== TG 16:1_36:1 ==

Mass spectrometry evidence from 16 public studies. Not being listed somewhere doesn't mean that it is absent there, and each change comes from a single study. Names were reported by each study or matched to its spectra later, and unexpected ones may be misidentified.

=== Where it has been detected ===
blood plasma (Homo sapiens)  4 studies
liver (Mus musculus)  2 studies
blood serum (Bos taurus)  1 study
melanoma xenograft tumor (Homo sapiens with Mus musculus)  1 study
blood serum (Homo sapiens)  1 study
umbilical cord blood plasma (Homo sapiens)  1 study
MCF-7 cells (Homo sapiens)  1 study
T-47D cells (Homo sapiens)  1 study
feces (Homo sapiens)  1 study
A549 cells (Homo sapiens)  1 study
bone marrow-derived macrophages (Mus musculus)  1 study
liver tumor (Mus musculus)  1 study
blood plasma (Mus musculus)  1 study
white adipose tissue (Myotis lucifugus)  1 study

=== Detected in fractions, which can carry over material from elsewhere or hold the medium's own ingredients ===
SH-SY5Y cells, endolysosomes (Homo sapiens)  1 study

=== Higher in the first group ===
plasma of mice bearing WM47 human melanoma xenografts | long-chain triglyceride ketogenic diet vs control diet | 2.5× (n=7)
bone marrow-derived macrophages from male C57BL/6J mice | acetylated LDL preload vs untreated | 3× (n=4)
bone marrow-derived macrophages from male C57BL/6J mice | TLR2 ligand (48 h) vs untreated | 2.8× (n=4)
bone marrow-derived macrophages from male C57BL/6J mice | TLR3 ligand (48 h) vs untreated | 15× (n=4)
bone marrow-derived macrophages from male C57BL/6J mice | TLR4 ligand (48 h) vs untreated | 40× (n=4); this study has 7 more such comparisons
bone marrow-derived macrophages differentiated in culture from C57BL/6J mice | TLR2 ligand (48 h) vs untreated | 2.9× (n=4)
bone marrow-derived macrophages differentiated in culture from C57BL/6J mice | TLR3 ligand (48 h) vs untreated | 7.1× (n=4)
bone marrow-derived macrophages differentiated in culture from C57BL/6J mice | TLR4 ligand (48 h) vs untreated | 7.6× (n=4)
bone marrow-derived macrophages differentiated in culture from C57BL/6J mice | TLR7 ligand (48 h) vs untreated | 5.2× (n=4)
bone marrow-derived macrophages differentiated in culture from C57BL/6J mice | TLR9 ligand (48 h) vs untreated | 2.9× (n=4)
bone marrow-derived macrophages from C57BL/6J mice | TLR2 ligand (48 h) vs untreated, wild type | 3.8× (n=4)
bone marrow-derived macrophages from C57BL/6J mice | TLR3 ligand (48 h) vs untreated, wild type | 5.5× (n=3)
bone marrow-derived macrophages from C57BL/6J mice | TLR4 ligand (48 h) vs untreated, wild type | 9.7× (n=4)
bone marrow-derived macrophages from C57BL/6J mice | TLR2 ligand (48 h) vs untreated, TRIF knockout | 3× (n=4); this study has 2 more such comparisons
bone marrow-derived macrophages from C57BL/6J mice | TLR2 ligand (48 h) vs untreated | 2.9× (n=4)
bone marrow-derived macrophages from C57BL/6J mice | TLR3 ligand (48 h) vs untreated | 15× (n=4)
bone marrow-derived macrophages from C57BL/6J mice | TLR4 ligand (48 h) vs untreated | 11× (n=4)
bone marrow-derived macrophages from C57BL/6J mice | TLR7 ligand (48 h) vs untreated | 11× (n=4); this study has 2 more such comparisons
bone marrow-derived macrophages from C57BL/6J mice, wild-type | interferon-gamma vs untreated | 1.6× (n=4)
bone marrow-derived macrophages from C57BL/6J mice, wild-type | TLR3 ligand vs untreated | 4.2× (n=4)
bone marrow-derived macrophages from C57BL/6J mice, wild-type | TLR4 ligand vs untreated | 3.7× (n=4)
bone marrow-derived macrophages from C57BL/6J mice, wild-type | TLR4 ligand plus interferon-gamma vs untreated | 8.1× (n=4); this study has 3 more such comparisons
liver of adult male C57BL/6N mice | high fat diet vs control diet, both PBS injected | 9.8× (n=4)
liver of adult male mice | chronic 10% CCl4 vs olive oil control | 3.7× (n=6)
human MCF-7 breast cancer cells | palbociclib (200 nM, 7 days) vs DMSO | 1.6× (n=4)
human MCF-7 breast cancer cells | giredestrant plus palbociclib (7 days) vs DMSO | 2.8× (n=4)

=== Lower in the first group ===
human T-47D breast cancer cells | giredestrant (1 nM, 7 days) vs DMSO | 1.9× (n=4)
human T-47D breast cancer cells | giredestrant plus palbociclib (7 days) vs DMSO | 3.2× (n=4)